== RAB2B (Ras-related protein Rab-2B), Homo sapiens (entries 1 to 233 of 467) ==

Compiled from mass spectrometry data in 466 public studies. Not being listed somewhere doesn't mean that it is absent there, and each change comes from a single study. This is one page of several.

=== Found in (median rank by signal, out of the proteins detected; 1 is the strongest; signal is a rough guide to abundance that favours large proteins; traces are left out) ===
* infected red blood cells (Plasmodium falciparum with Homo sapiens) [rank 110 of 1900 (1 study)]
* bile duct [rank 250 of 4600 (1 study)]
* breast tumor [rank 310 of 4600 (3 studies, 240 to 4300)]
* temporal lobe [rank 400 of 3800 (1 study)]
* semen [rank 290 of 1800 (1 study)]
* sperm [rank 400 of 3300 (8 studies, middle half 250 to 940)]
* NBL-S cells [rank 450 of 3900 (1 study)]
* parietal cortex [rank 470 of 3700 (1 study)]
* Merkel cell carcinoma xenograft tumor (Homo sapiens with Mus musculus) [rank 800 of 11000 (1 study)]
* occipital cortex [rank 540 of 3800 (1 study)]
* A375R cells [rank 730 of 5600 (1 study)]
* head and neck squamous cell carcinoma tumor [rank 1000 of 9200 (1 study)]
* fibroblasts (Homo sapiens with Human betaherpesvirus 5) [rank 920 of 6900 (1 study)]
* iPSC-derived midbrain progenitor cells [rank 920 of 6700 (1 study)]
* craniopharyngioma [rank 840 of 5300 (1 study)]
* NLF cells [rank 700 of 3600 (1 study)]
* medulla oblongata [rank 650 of 2900 (1 study)]
* endometrium [rank 760 of 4000 (1 study)]
* K029A cells [rank 980 of 6600 (1 study)]
* Caki-1 cells [rank 570 of 2200 (1 study)]
* thyroid [rank 570 of 2200 (1 study)]
* anus [rank 620 of 2600 (1 study)]
* iPSC-derived midbrain dopaminergic neurons [rank 1000 of 6800 (2 studies, 220 to 1800)]
* ovary [rank 600 of 2300 (1 study)]
* 2-cell embryo [rank 990 of 6100 (1 study)]
* seminal vesicle [rank 560 of 1800 (1 study)]
* germinal vesicle oocytes [rank 1100 of 6000 (1 study)]
* prostate [rank 750 of 2500 (1 study)]
* pleura [rank 1100 of 5500 (1 study)]
* iPSC-derived neural stem cells (Homo sapiens with Zika virus) [rank 600 of 1500 (1 study)]
* cholangiocytes [rank 1400 of 7500 (1 study)]
* iPSC-derived neural stem cells (Homo sapiens with Dengue virus) [rank 610 of 1500 (1 study)]
* iPSC-derived neural stem cells [rank 640 of 1500 (1 study)]
* iPSC-derived neurons [rank 1400 of 6800 (6 studies, 980 to 3000)]
* frontal cortex [rank 1100 of 3900 (4 studies, 620 to 2200)]
* blood platelets [rank 1100 of 4100 (1 study)]
* mammary xenograft tumor (Homo sapiens with Mus musculus) [rank 1600 of 8100 (1 study)]
* HFFF-TERT fibroblasts (Homo sapiens with Vaccinia virus) [rank 1500 of 6900 (2 studies, 1300 to 1700)]
* cerebral organoids [rank 1400 of 6100 (6 studies, 520 to 3300)]
* pelvis [rank 1400 of 5400 (1 study)]
* fibroblasts [rank 1600 of 7000 (2 studies, 1300 to 1800)]
* HMy2.C1R cells [rank 1600 of 7700 (1 study)]
* placenta [rank 930 of 2500 (1 study)]
* tonsil [rank 910 of 2200 (1 study)]
* pancreatic neuroendocrine neoplasm [rank 1600 of 7000 (1 study)]
* HFFF-TERT fibroblasts [rank 1600 of 6900 (2 studies, 1400 to 1900)]
* differentiated neural progenitor cells [rank 1500 of 5900 (1 study)]
* pheochromocytoma cells [rank 1200 of 3600 (1 study)]
* HFFF-TERT fibroblasts (Homo sapiens with human cytomegalovirus) [rank 1500 of 5800 (1 study)]
* HaCaT cells [rank 1300 of 4400 (2 studies, 490 to 2200)]
* vertebra [rank 1500 of 5700 (1 study)]
* induced neurons [rank 1600 of 5900 (5 studies, 370 to 4500)]
* fibroblasts (Homo sapiens with Murine respirovirus) [rank 1800 of 7300 (1 study)]
* GSC456 glioblastoma stem cells [rank 1800 of 7000 (1 study)]
* temporal cortex [rank 1500 of 4800 (2 studies, 280 to 2700)]
* skull [rank 1500 of 5100 (1 study)]
* iPSC-derived cortical neurons [rank 1600 of 5500 (2 studies, 1400 to 1800)]
* testis [rank 970 of 2000 (1 study)]
* adrenal gland [rank 1600 of 4900 (2 studies, 560 to 2600)]
* BE(2)-C cells [rank 1700 of 5400 (2 studies, 1200 to 2200)]
* neurons [rank 1800 of 5800 (1 study)]
* frontal lobe [rank 1300 of 3000 (1 study)]
* KCNR cells [rank 2200 of 8700 (1 study)]
* HFFF-TERT fibroblasts (Homo sapiens with Human betaherpesvirus 5) [rank 2000 of 7000 (2 studies, 2000 to 2100)]
* MAST109 cells [rank 2300 of 8700 (1 study)]
* double-positive cells [rank 1900 of 5800 (1 study)]
* pancreatic cancer cells [rank 2000 of 6300 (1 study)]
* HaCaT cells (Homo sapiens with Human alphaherpesvirus 1) [rank 2100 of 6600 (1 study)]
* Mast97 cells [rank 2400 of 8700 (1 study)]
* LNCaP AI cells [rank 2200 of 6700 (1 study)]
* SH-SY5Y cells [rank 2300 of 7300 (14 studies, middle half 2100 to 3900)]
* appendix [rank 1200 of 2000 (1 study)]
* retina [rank 1700 of 4100 (2 studies, 920 to 2500)]
* pancreatic islets [rank 1900 of 5200 (2 studies, 1500 to 2400)]
* EGI-1 cells [rank 2100 of 5800 (1 study)]
* fibroblasts (Homo sapiens with human cytomegalovirus) [rank 2200 of 6600 (1 study)]
* LGG275 astrocytoma cells [rank 2000 of 5300 (1 study)]
* oocytes [rank 1200 of 1900 (1 study)]
* articular chondrocytes [rank 2400 of 7200 (1 study)]
* OV231 cells [rank 2400 of 7200 (1 study)]
* astrocytes [rank 1900 of 4800 (2 studies, 520 to 3300)]
* D283 Med cells [rank 2800 of 9600 (1 study)]
* WaGa cells (Homo sapiens with Merkel cell polyomavirus) [rank 1800 of 4200 (1 study)]
* cortical organoids [rank 2000 of 4900 (3 studies, 1800 to 2200)]
* UM-UC-3 cells [rank 2100 of 5200 (1 study)]
* premotor cortex [rank 1800 of 3700 (1 study)]
* blood [rank 1700 of 3400 (1 study)]
* ACH-3P cells [rank 1500 of 2600 (1 study)]
* white matter [rank 1800 of 3600 (3 studies, 1700 to 4500)]
* medulloblastoma [rank 2600 of 7700 (2 studies, 2200 to 2900)]
* brainstem [rank 1900 of 4000 (1 study)]
* heart [rank 1700 of 3100 (2 studies, 560 to 2800)]
* SEM cells [rank 2700 of 8100 (1 study)]
* COR-L24 cells [rank 2800 of 8500 (1 study)]
* cancer-associated fibroblasts [rank 2500 of 6700 (2 studies, 660 to 4300)]
* cerebral cortex [rank 2200 of 5500 (5 studies, 1500 to 2800)]
* OE33 cells [rank 2200 of 5500 (1 study)]
* brain [rank 2100 of 4900 (4 studies, 510 to 3800)]
* cerebellum [rank 1900 of 3700 (5 studies, 580 to 2200)]
* THP-1 macrophages (Homo sapiens with Vaccinia virus) [rank 2600 of 7200 (1 study)]
* kidney organoids [rank 2000 of 4200 (1 study)]
* DLD-1 cells [rank 2800 of 7800 (2 studies, 1300 to 4300)]
* embryonic stem cells [rank 2800 of 8100 (4 studies, 1800 to 6200)]
* CD8+ CAR-T cells [rank 2500 of 6400 (1 study)]
* prefrontal cortex [rank 2200 of 4900 (2 studies, 890 to 3500)]
* blastocyst [rank 2400 of 5800 (1 study)]
* perirhinal cortex [rank 2200 of 4900 (1 study)]
* A549 cells [rank 2800 of 7300 (11 studies, middle half 1400 to 4000)]
* OVCAR-3 cells [rank 2800 of 7300 (1 study)]
* pluripotent stem cell-derived neurons [rank 2100 of 4100 (1 study)]
* SK-N-BE(2) cells [rank 2600 of 6600 (2 studies, 2100 to 3100)]
* skeletal muscle fibers [rank 1800 of 3200 (1 study)]
* substantia nigra [rank 2300 of 5000 (2 studies, 2000 to 2600)]
* CA1 region of hippocampus [rank 2400 of 5300 (1 study)]
* medulloblastoma tumor [rank 3000 of 8300 (1 study)]
* differentiated neurons [rank 1900 of 3200 (1 study)]
* patient-derived tumoroids [rank 2700 of 6600 (1 study)]
* diffuse intrinsic pontine glioma cells [rank 2000 of 3800 (1 study)]
* naive pluripotent stem cells [rank 2200 of 4300 (1 study)]
* glioblastoma [rank 3000 of 8300 (2 studies, 1500 to 4500)]
* platelets [rank 2000 of 3600 (2 studies, 1900 to 2100)]
* iPSC-derived neural cells [rank 3100 of 8300 (1 study)]
* hepatocyte-like cells [rank 1900 of 3300 (1 study)]
* iPSC-derived microglia [rank 2800 of 6700 (2 studies, 1200 to 4400)]
* valve interstitial cells [rank 3000 of 7600 (1 study)]
* prostate cancer organoids [rank 2900 of 7100 (1 study)]
* THP-1 macrophages [rank 2900 of 7100 (1 study)]
* PEO1 cells [rank 2700 of 6300 (1 study)]
* BT-549 cells [rank 2900 of 7200 (2 studies, 1700 to 4100)]
* melanoma [rank 2700 of 6100 (2 studies, 590 to 4800)]
* PeTa cells [rank 2100 of 3700 (1 study)]
* cortical plate [rank 1800 of 2600 (1 study)]
* NCI-H2030 cells [rank 2800 of 6200 (1 study)]
* telencephalic organoids [rank 2700 of 5900 (1 study)]
* ARPE-19 cells [rank 2900 of 6600 (2 studies, 1100 to 4700)]
* midbrain organoids [rank 2400 of 4400 (2 studies, 1600 to 3100)]
* hepatic stellate cells [rank 2900 of 6400 (1 study)]
* lentoid bodies [rank 3400 of 8700 (1 study)]
* T cells [rank 2100 of 3400 (2 studies, 1600 to 2700)]
* neural stem cells [rank 3300 of 8400 (2 studies, 2400 to 4200)]
* TT cells [rank 3300 of 8100 (1 study)]
* hippocampus [rank 2400 of 4200 (3 studies, 2000 to 2700)]
* DKFZ-BT66 cells [rank 2800 of 5700 (1 study)]
* Hs 578T cells [rank 2800 of 5600 (2 studies, 1900 to 3600)]
* entorhinal cortex [rank 2600 of 4800 (1 study)]
* exocrine pancreas parenchyma [rank 2800 of 5900 (1 study)]
* LPS141 cells [rank 3000 of 6600 (1 study)]
* iPSC-derived neuronal cells [rank 3200 of 7600 (1 study)]
* MV4-11 cells [rank 2600 of 4900 (2 studies, 1600 to 3600)]
* neural progenitor cells [rank 2800 of 5700 (3 studies, 850 to 3000)]
* CD4+ CAR-T cells [rank 2700 of 5100 (1 study)]
* glioblastoma tumor [rank 2100 of 3100 (1 study)]
* brain organoids (Homo sapiens with Oropouche virus) [rank 2700 of 5200 (1 study)]
* RC-K8 cells [rank 3300 of 7800 (1 study)]
* hippocampal graft (Homo sapiens with Mus musculus) [rank 3300 of 7600 (1 study)]
* MDA-MB-231 cells [rank 3400 of 8200 (6 studies, 1500 to 5900)]
* adipose tissue mast cells [rank 2100 of 3000 (1 study)]
* VCaP cells [rank 3000 of 6300 (2 studies, 2300 to 3800)]
* Jurkat cells [rank 3100 of 6500 (10 studies, middle half 2000 to 3900)]
* macrophages [rank 2400 of 3900 (1 study)]
* A375 cells [rank 3300 of 7400 (2 studies, 870 to 5800)]
* Ewing sarcoma cells [rank 3400 of 7300 (1 study)]
* dentate gyrus [rank 2800 of 4900 (1 study)]
* myotubes [rank 2800 of 4800 (1 study)]
* hepatic progenitor cells [rank 2300 of 3400 (1 study)]
* lung [rank 3300 of 6700 (4 studies, 1500 to 3900)]
* metastatic pancreatic ductal adenocarcinoma tumor [rank 3400 of 7000 (1 study)]
* NB1 cells [rank 3700 of 8300 (2 studies, 2400 to 5000)]
* HepG2 cells [rank 3300 of 6400 (16 studies, middle half 2400 to 4200)]
* SK-MEL-239 cells [rank 2800 of 4700 (1 study)]
* pancreatic stellate cells [rank 2700 of 4200 (1 study)]
* microglia [rank 3600 of 7200 (1 study)]
* SaOS-2 cells [rank 3100 of 5400 (2 studies, 2100 to 4100)]
* liver [rank 3200 of 5400 (5 studies, 350 to 3900)]
* OV81.2 cells [rank 3600 of 7200 (1 study)]
* neuroblastoma cells [rank 2700 of 3800 (1 study)]
* SK-N-BE(2)-C cells [rank 3000 of 4700 (1 study)]
* monocyte-derived mature dendritic cells [rank 2700 of 3900 (1 study)]
* exocrine pancreas [rank 3500 of 6700 (1 study)]
* RH36 cells [rank 2800 of 4300 (1 study)]
* NCI-H660 cells [rank 4300 of 9500 (1 study)]
* HEK293T cells [rank 3700 of 7000 (15 studies, middle half 2400 to 4400)]
* Ishikawa cells [rank 3200 of 5400 (2 studies, 2700 to 3800)]
* HSMM-C3 cells [rank 2800 of 4100 (1 study)]
* pancreatic stroma [rank 3200 of 5300 (1 study)]
* hCMEC/D3 cells [rank 3300 of 5500 (2 studies, 1200 to 5400)]
* skin fibroblasts [rank 3000 of 4500 (1 study)]
* OVCAR-8 cells [rank 3500 of 6000 (1 study)]
* iPSC-derived astrocytes [rank 3700 of 6800 (4 studies, 2400 to 4500)]
* AML cells [rank 3500 of 6000 (1 study)]
* prostate cancer cells [rank 4100 of 8400 (2 studies, 2600 to 5700)]
* HEK293 cells [rank 3800 of 7100 (19 studies, middle half 3000 to 4900)]
* left ventricle [rank 3700 of 6700 (2 studies, 3300 to 4200)]
* hepatocytes [rank 3300 of 5100 (1 study)]
* hTERT RPE-1 cells [rank 4000 of 7800 (2 studies, 3300 to 4800)]
* interventricular septum [rank 3400 of 5400 (1 study)]
* monocyte-derived macrophages [rank 3300 of 5000 (6 studies, 1700 to 3900)]
* anterior lens capsule [rank 3400 of 5500 (1 study)]
* iPSC-derived dopaminergic neurons [rank 4300 of 8800 (1 study)]
* skin tumor [rank 3700 of 6500 (1 study)]
* SW480 cells [rank 3900 of 7200 (4 studies, 3400 to 5300)]
* MCF-7 cells [rank 3800 of 6900 (7 studies, 900 to 5500)]
* SW620 cells [rank 4200 of 7900 (1 study)]
* N/TERT-1 keratinocytes [rank 3900 of 6900 (1 study)]
* retinal pigment epithelium [rank 4000 of 7100 (1 study)]
* SK-N-BE(2) cells (Homo sapiens with Human alphaherpesvirus 3) [rank 3500 of 5600 (1 study)]
* DKFZ-BT40 cells [rank 3500 of 5600 (1 study)]
* SK-MEL-2 cells [rank 3800 of 6600 (1 study)]
* pelvis bone marrow [rank 3500 of 5500 (1 study)]
* bone marrow mesenchymal stromal cells [rank 3600 of 5800 (1 study)]
* renal proximal tubular epithelial cells (Homo sapiens with BK polyomavirus) [rank 4100 of 7500 (1 study)]
* peripheral blood mononuclear cells [rank 3800 of 6300 (2 studies, 3700 to 3900)]
* NCI-H929 cells [rank 4400 of 8500 (1 study)]
* iPSC-derived endothelial cells [rank 3900 of 6700 (1 study)]
* bronchial epithelial cells (Homo sapiens with Severe acute respiratory syndrome-related coronavirus) [rank 3500 of 5400 (1 study)]
* PC-3 cells [rank 4400 of 8300 (2 studies, 3500 to 5300)]
* colorectal cancer organoids [rank 3900 of 6400 (1 study)]
* bladder cancer cell lines [rank 3400 of 4900 (1 study)]
* urothelial cells [rank 4200 of 7500 (1 study)]
* induced hepatocytes [rank 3800 of 5900 (1 study)]
* renal proximal tubular epithelial cells [rank 4300 of 7500 (1 study)]
* liver sinusoidal endothelial cells [rank 4100 of 6800 (1 study)]
* bronchial epithelial cells (Homo sapiens with Severe acute respiratory syndrome coronavirus 2) [rank 3600 of 5400 (1 study)]
* gingival fibroblasts (Homo sapiens with Human alphaherpesvirus 1) [rank 3600 of 5200 (1 study)]
* A673 cells [rank 3800 of 5900 (2 studies, 3800 to 3900)]
* thoracic aorta [rank 4100 of 6800 (1 study)]
* LS1034 cells [rank 4400 of 7900 (1 study)]
* astrocytes (Homo sapiens with Human immunodeficiency virus 1 with Severe acute respiratory syndrome coronavirus 2) [rank 3700 of 5600 (1 study)]
* urothelial cells (Homo sapiens with BK polyomavirus) [rank 4300 of 7500 (1 study)]
* A549-ACE2 cells (Homo sapiens with Severe acute respiratory syndrome coronavirus 2) [rank 4000 of 6300 (1 study)]
* blood outgrowth endothelial cells [rank 4600 of 8300 (1 study)]
* 1321N1 cells [rank 5200 of 11000 (1 study)]
* bronchial epithelial cells [rank 3700 of 5500 (1 study)]